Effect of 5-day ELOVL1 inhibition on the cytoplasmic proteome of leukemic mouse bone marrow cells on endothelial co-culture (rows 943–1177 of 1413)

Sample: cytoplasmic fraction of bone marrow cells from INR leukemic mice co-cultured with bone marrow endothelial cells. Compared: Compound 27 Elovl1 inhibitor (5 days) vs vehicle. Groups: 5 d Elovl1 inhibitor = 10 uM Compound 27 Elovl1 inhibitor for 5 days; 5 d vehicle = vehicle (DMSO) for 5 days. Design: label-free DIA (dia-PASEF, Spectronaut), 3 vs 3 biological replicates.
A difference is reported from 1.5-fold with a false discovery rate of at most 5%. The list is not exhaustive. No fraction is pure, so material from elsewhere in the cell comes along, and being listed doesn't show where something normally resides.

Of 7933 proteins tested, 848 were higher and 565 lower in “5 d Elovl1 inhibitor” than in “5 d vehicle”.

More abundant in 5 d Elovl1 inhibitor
gene,fold,same_direction_in,q
Ublcp1,1.8-fold,3/3,0.01
Atp6ap2,1.8-fold,3/3,0.001
Igsf6,1.8-fold,3/3,0.004
Plekhm2,1.8-fold,3/3,0.0008
Ifih1,1.8-fold,3/3,0.0004
Gnpda1,1.8-fold,3/3,0.0002
Gng11,1.8-fold,3/3,0.001
Fem1b,1.8-fold,3/3,0.003
Igtp,1.8-fold,3/3,0.02
Gem,1.8-fold,3/3,0.002
Camkk1,1.8-fold,3/3,0.006
Tubb2b,1.8-fold,3/3,0.02
Slc8a1,1.8-fold,3/3,0.02
Trim26,1.8-fold,3/3,0.0006
Atp2a2,1.8-fold,3/3,0.02
Slc6a6,1.8-fold,3/3,0.002
Emc4,1.8-fold,3/3,0.03
Ilvbl,1.8-fold,3/3,0.02
Nlrp9c,1.8-fold,3/3,0.03
Plscr1,1.8-fold,3/3,0.001
Ly9,1.8-fold,3/3,0.03
Ehd1,1.8-fold,3/3,0.0008
Nagpa,1.8-fold,3/3,0.0006
Asb6,1.8-fold,3/3,0.0003
Atp6v0c,1.8-fold,3/3,0.02
Dpp7,1.8-fold,3/3,0.001
Phldb2,1.8-fold,3/3,0.03
Adcy9,1.8-fold,3/3,0.03
Igf2bp2,1.8-fold,3/3,0.004
Rrbp1,1.8-fold,3/3,0.0009
Fkbp9,1.8-fold,3/3,0.001
Mvp,1.8-fold,3/3,0.0009
Slc44a1,1.8-fold,3/3,0.01
Lbp,1.8-fold,3/3,0.0008
Oas3,1.8-fold,3/3,0.0003
Abhd16a,1.8-fold,3/3,0.03
Prdx1,1.8-fold,3/3,0.0002
Txndc9,1.8-fold,3/3,0.0002
Dip2a,1.7-fold,3/3,0.02
Acta1,1.7-fold,3/3,0.004
Numb,1.7-fold,3/3,0.0006
Tmed1,1.7-fold,3/3,0.02
Rangap1,1.7-fold,3/3,0.0004
Ctnna2,1.7-fold,3/3,0.001
Pakap,1.7-fold,3/3,0.02
Tor1aip2,1.7-fold,3/3,0.02
Lpin2,1.7-fold,3/3,0.001
Slc30a7,1.7-fold,3/3,0.001
Rigi,1.7-fold,3/3,0.0007
Pgrmc2,1.7-fold,3/3,0.007
Emc1,1.7-fold,3/3,0.04
Slc27a1,1.7-fold,3/3,0.02
Myo1e,1.7-fold,3/3,0.01
Rassf4,1.7-fold,3/3,0.0003
Hmgcs1,1.7-fold,3/3,0.0001
Itga8,1.7-fold,3/3,0.01
Tor1aip1,1.7-fold,3/3,0.03
Tmem120a,1.7-fold,3/3,0.01
Btd,1.7-fold,3/3,0.0008
Sorbs2,1.7-fold,3/3,0.004
Os9,1.7-fold,3/3,0.01
Cd55,1.7-fold,3/3,0.02
Hpcal1,1.7-fold,3/3,0.0001
Slc30a1,1.7-fold,3/3,0.01
Slc4a2,1.7-fold,3/3,0.007
Atrnl1,1.7-fold,3/3,0.01
Cers2,1.7-fold,3/3,0.02
Nfatc1,1.7-fold,3/3,0.002
Naip6,1.7-fold,3/3,0.0008
Ptpro,1.7-fold,3/3,0.05
Cdipt,1.7-fold,3/3,0.005
Scd2,1.7-fold,3/3,0.03
Nherf2,1.7-fold,3/3,0.002
Tmed3,1.7-fold,3/3,0.003
Ggcx,1.7-fold,3/3,0.02
Smox,1.7-fold,3/3,0.0008
Cdkn2b,1.7-fold,3/3,0.005
Galc,1.7-fold,3/3,0.004
Abr,1.7-fold,3/3,0.0002
Prelid1,1.7-fold,3/3,0.04
Ptdss1,1.7-fold,3/3,0.04
Tcf25,1.7-fold,3/3,0.001
Selenot,1.7-fold,3/3,0.03
Bcar3,1.7-fold,3/3,0.04
Lrp5,1.7-fold,3/3,0.03
Ftl1,1.7-fold,3/3,0.0007
F10,1.7-fold,3/3,0.005
Rundc1,1.7-fold,3/3,0.02
Mknk1,1.7-fold,3/3,0.0008
Diaph2,1.7-fold,3/3,0.0005
Pecam1,1.7-fold,3/3,0.01
Pea15,1.7-fold,3/3,0.006
Myo1d,1.7-fold,3/3,0.002
Plod1,1.7-fold,3/3,0.007
Samm50,1.7-fold,3/3,0.03
Sh3bp2,1.7-fold,3/3,0.005
Eps8,1.7-fold,3/3,0.003
Jmy,1.7-fold,3/3,0.005
Gpsm3,1.7-fold,3/3,0.02
Sptlc2,1.7-fold,3/3,0.04
Shank3,1.7-fold,3/3,0.003
Ppt2,1.7-fold,3/3,0.001
Scpep1,1.7-fold,3/3,0.004
Wdr62,1.7-fold,3/3,0.005
Sec11a,1.7-fold,3/3,0.04
Erf,1.7-fold,3/3,0.04
Camk2d,1.7-fold,3/3,0.002
Nrp2,1.7-fold,3/3,0.008
Dpp4,1.7-fold,3/3,0.01
Rtn4,1.7-fold,3/3,0.003
Mroh1,1.7-fold,3/3,0.003
Ppp2r5b,1.7-fold,3/3,0.01
Ndst1,1.7-fold,3/3,0.02
Pisd,1.7-fold,3/3,0.02
Xrcc6,1.7-fold,3/3,0.03
Csf2ra,1.7-fold,3/3,0.006
Arsb,1.7-fold,3/3,0.001
Dusp11,1.7-fold,3/3,0.03
Acvrl1,1.7-fold,3/3,0.006
Saa3,1.7-fold,3/3,0.008
Rnf213,1.7-fold,3/3,0.0001
Blvra,1.7-fold,3/3,0.0002
Ablim1,1.7-fold,3/3,0.01
Fkbp10,1.7-fold,3/3,0.001
Rab7b,1.7-fold,3/3,0.006
Dbn1,1.7-fold,3/3,0.001
Samd4a,1.7-fold,3/3,0.02
Arsa,1.7-fold,3/3,0.005
Tmx3,1.7-fold,3/3,0.02
Mtcl2,1.7-fold,3/3,0.001
Rer1,1.7-fold,3/3,0.002
Nfkbie,1.7-fold,3/3,0.003
Tysnd1,1.7-fold,3/3,0.02
Sppl2a,1.7-fold,3/3,0.01
Tll1,1.7-fold,3/3,0.001
Kpna2,1.7-fold,3/3,0.002
Reep3,1.7-fold,3/3,0.02
Ticam1,1.7-fold,3/3,0.003
Abhd12,1.7-fold,3/3,0.05

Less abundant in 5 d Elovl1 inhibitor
gene,fold,same_direction_in,q
Polr1e,1.5-fold,3/3,0.006
Sin3a,1.5-fold,3/3,0.004
Rfxap,1.5-fold,3/3,0.03
Rad54l2,1.5-fold,3/3,0.008
Rbm7,1.5-fold,3/3,0.005
Ddx31,1.5-fold,3/3,0.01
Prpf19,1.5-fold,3/3,0.005
Rpa1,1.5-fold,3/3,0.0008
Il3ra,1.5-fold,3/3,0.02
Gins1,1.5-fold,3/3,0.0004
Ubqln4,1.5-fold,3/3,0.001
Erh,1.5-fold,3/3,0.004
Bola1,1.5-fold,3/3,0.0003
Gna14,1.5-fold,3/3,0.002
Sema4a,1.5-fold,3/3,0.003
Dnajc8,1.5-fold,3/3,0.0004
Lgalsl,1.5-fold,3/3,0.007
Gng12,1.5-fold,3/3,0.0008
Ccr2,1.5-fold,3/3,0.02
Ydjc,1.5-fold,3/3,0.001
Wdr45b,1.5-fold,3/3,0.007
Obi1,1.5-fold,3/3,0.0005
Acat1,1.5-fold,3/3,0.003
Sarnp,1.5-fold,3/3,0.003
Pias2,1.5-fold,3/3,0.02
Dnajc6,1.5-fold,3/3,0.03
Slc7a5,1.5-fold,3/3,0.001
Cdc26,1.5-fold,3/3,0.003
Hivep1,1.5-fold,3/3,0.01
Hdac7,1.5-fold,3/3,0.0005
Nt5dc1,1.5-fold,3/3,0.003
Arid4a,1.5-fold,3/3,0.03
Dgkg,1.5-fold,3/3,0.0005
Ncor1,1.5-fold,3/3,0.002
Thrap3,1.5-fold,3/3,0.001
Exosc3,1.5-fold,3/3,0.0009
Setx,1.5-fold,3/3,0.004
Dcps,1.5-fold,3/3,0.0008
Bcas2,1.5-fold,3/3,0.005
Api5,1.5-fold,3/3,0.0008
Tle6,1.5-fold,3/3,0.003
Ttc39c,1.5-fold,3/3,0.006
Clk3,1.5-fold,3/3,0.003
Rps19bp1,1.5-fold,3/3,0.004
Ubr5,1.5-fold,3/3,0.002
Wdr5,1.5-fold,3/3,0.002
Fip1l1,1.5-fold,3/3,0.001
Slc39a10,1.5-fold,3/3,0.006
Nop9,1.5-fold,3/3,0.001
Rsrc2,1.5-fold,3/3,0.0005
Dnajc24,1.5-fold,3/3,0.001
Paxx,1.5-fold,3/3,0.003
Mapk8ip3,1.5-fold,3/3,0.003
H2-Q7,1.5-fold,3/3,0.02
Sapcd2,1.5-fold,3/3,0.02
Impa2,1.5-fold,3/3,0.0007
Hus1,1.5-fold,3/3,0.005
Prpf38a,1.5-fold,3/3,0.01
Cdc5l,1.5-fold,3/3,0.002
Cbfa2t2,1.5-fold,3/3,0.01
Ptpn2,1.5-fold,3/3,0.0009
Sh3bp5l,1.5-fold,3/3,0.02
Snrnp40,1.5-fold,3/3,0.002
Trpt1,1.5-fold,3/3,0.02
Ocrl,1.5-fold,3/3,0.0008
Dbr1,1.5-fold,3/3,0.002
Wdr12,1.5-fold,3/3,0.0003
Sap30bp,1.5-fold,3/3,0.003
Tspyl2,1.5-fold,3/3,0.05
Lsm4,1.5-fold,3/3,0.003
Q922M7,1.5-fold,3/3,0.01
Fkbp5,1.5-fold,3/3,0.0004
Rgs12,1.5-fold,3/3,0.007
Neil1,1.5-fold,3/3,0.003
Smad5,1.5-fold,3/3,0.006
Sf3a3,1.5-fold,3/3,0.0007
Padi4,1.5-fold,3/3,0.007
Rpp30,1.5-fold,3/3,0.002
Mrto4,1.5-fold,3/3,0.0008
Med18,1.5-fold,3/3,0.002
Snrnp70,1.5-fold,3/3,0.002
Hoxa10,1.5-fold,3/3,0.006
Chek2,1.5-fold,3/3,0.002
Mtres1,1.5-fold,3/3,0.03
Nsl1,1.5-fold,3/3,0.04
Dzip3,1.5-fold,3/3,0.003
Exosc5,1.5-fold,3/3,0.0008
Tex30,1.5-fold,3/3,0.007
Fbh1,1.5-fold,3/3,0.006
Exosc8,1.5-fold,3/3,0.001
Mapk6,1.5-fold,3/3,0.003
Ect2,1.5-fold,3/3,0.01
Mmab,1.5-fold,3/3,0.01
Clybl,1.5-fold,3/3,0.004
Pole4,1.5-fold,3/3,0.004
Dpcd,1.5-fold,3/3,0.001